APZ42_013208 Peroxiredoxin-6, Daphnia magna [A0A0P5W3Q2]

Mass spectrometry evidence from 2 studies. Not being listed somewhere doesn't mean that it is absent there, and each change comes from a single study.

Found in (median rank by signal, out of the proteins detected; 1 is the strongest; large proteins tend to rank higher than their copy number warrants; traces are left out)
• whole body — rank 740 of 4400 (1 study)
• whole organism — rank 940 of 2300 (1 study)
• gut — rank 1700 of 5000 (1 study)